**Subcellular compartment map of sham-irradiated human A549 lung adenocarcinoma cells by differential ultracentrifugation (rows 1–277 of 3328)**

Human A549 lung adenocarcinoma cells were sham-irradiated, gently broken open 12 hours later, and their contents separated into a series of pellets by spinning at increasing speeds. Each protein's distribution across these pellets was measured with isobaric tags and compared with marker proteins of known location, so that each protein could be assigned to the compartment whose profile it most resembles. This map is the untreated reference for a study of how X-ray exposure moves proteins between compartments.

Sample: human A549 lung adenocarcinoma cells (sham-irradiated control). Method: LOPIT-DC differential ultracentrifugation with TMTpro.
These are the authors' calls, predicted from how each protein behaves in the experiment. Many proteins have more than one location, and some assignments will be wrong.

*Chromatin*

ACTL6A
ADNP
AHCTF1
ARID1A
ATF1
ATRX
ATXN7L3
BAZ1A
BAZ1B
BCL7B
BPTF
BRD3
BRD4
C5orf24
CBX3
CBX5
CBX8
CEBPB
CENPB
CENPV
CETN2
CHAMP1
CHD2
CHD3
CHD4
CIZ1
CMAS
CREB1
CTCF
CTDSPL2
CUX1
DDB2
DEK
DIDO1
DMAP1
DNMT1
DNTTIP1
DPF2
EHMT1
EHMT2
EMD
ENY2
EP400
FOXK2
GATAD2A
GATAD2B
GLYR1
GTF2I
GTF3C2
H1-0
H1-10
H1-2
H1-3
H1-4
H1-5
H2AC18
H2AC21
H2AX
H2AZ2
H2BC18
H2BC26
H3-3A
H3C15
H4C1
HDAC1
HDGFL3
HMGA1
HMGA2
HMGB1
HMGB2
HMGB3
HMGN1
HMGN2
HMGN3
HMGN4
HNRNPC
HNRNPUL2
HP1BP3
ING5
ITPRIP
JUN
JUNB
JUND
KAT7
KDM2A
KMT2B
LBR
LEMD3
LIG3
LMNA
LMNB1
LMNB2
LRWD1
MACROH2A1
MACROH2A2
MAX
MBD3
MBTD1
MCM3AP
MDC1
MECP2
MIDEAS
MKI67
MORC3
MORF4L1
MPHOSPH8
MTA1
MTA2
MTA3
MYEF2
NDC1
NEMP1
NFIC
NFYA
NOLC1
NONO
NSD3
NSMCE2
NSMCE4A
NUMA1
NUP107
NUP133
NUP153
NUP155
NUP160
NUP188
NUP205
NUP210
NUP35
NUP37
NUP43
NUP54
NUP85
NUP93
NUP98
ORC2
ORC3
ORC4
PARP1
PDS5B
PHC2
PHF14
PHF3
PHIP
PNKP
POGZ
PPHLN1
PPP1R9B
PSIP1
RAD21
RAD50
RAI1
RANBP2
RANGAP1
RBBP4
RBBP7
RBM12B
RBM14
RBMX
RCC1
RFC1
RFX5
RIF1
RNF169
RNF2
RSF1
RXRB
SAMD1
SCML2
SENP1
SFPQ
SIN3A
SMARCA1
SMARCA2
SMARCA5
SMARCB1
SMARCD2
SMC1A
SMC3
SMC5
SMC6
SMCHD1
SMPD4
SP1
SPEN
SPOUT1
SRBD1
SRCAP
SRSF10
STAG1
STAG2
SUN1
SUN2
SYNE1
TAF15
TAF4
TAF6
TASOR2
TCF20
TERF2
TERF2IP
TFCP2
TMEM209
TMPO
TOP1
TOP2A
TOP2B
TOR1AIP1
TP53BP1
TRRAP
TTF1
UBTF
UHRF2
USF2
USP3
WAPL
WIZ
XPC
XRCC1
YY1
ZFHX3
ZKSCAN1
ZMYM2
ZMYM4
ZMYND11
ZMYND8
ZNF143
ZNF148
ZNF280C
ZNF384
ZNF512
ZNF618
ZNF638
ZNF687
ZNF800

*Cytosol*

| symbol | note |
| --- | --- |
| AACS |  |
| AAGAB |  |
| AAMDC |  |
| AAMP |  |
| AARS1 |  |
| AARSD1 |  |
| AASDHPPT |  |
| ABHD14B |  |
| ABR | annotated in UniProt as cell projection and dendritic spine |
| ABRAXAS2 |  |
| ACACA |  |
| ACAT2 |  |
| ACBD3 | annotated in UniProt as Golgi and mitochondrion |
| ACBD6 |  |
| ACO1 |  |
| ACOT7 |  |
| ACP1 |  |
| ACTB |  |
| ACTBL2 |  |
| ACTC1 |  |
| ACTG1 |  |
| ACTN1 |  |
| ACTN2 |  |
| ACTN4 |  |
| ACY1 |  |
| ACYP1 |  |
| ADA |  |
| ADH5 |  |
| ADISSP | annotated in UniProt as secreted |
| ADK |  |
| ADPRS |  |
| ADSL |  |
| ADSS2 |  |
| AHCY |  |
| AHSA1 |  |
| AIP |  |
| AK1 |  |
| AKAP12 |  |
| AKAP8L |  |
| AKR1A1 |  |
| AKR1B1 |  |
| AKR1B10 | annotated in UniProt as lysosome and secreted |

Most assignments match textbook locations, such as CHD4 and MBD3 of the NuRD chromatin remodeller in chromatin, signal peptidase SEC11C in the ER, LAMP2 and TMEM192 in lysosomes, and OPA1 and mitochondrial tRNA ligases in mitochondria. Because the method separates by sedimentation, the 'proteasome' class also collects other large soluble assemblies such as the chaperonin subunit CCT5 and lysyl-tRNA ligase. Some organelles that sediment alike are not resolved, so a peroxisomal or mitochondrial enzyme such as ECI2 can be placed with lysosomes.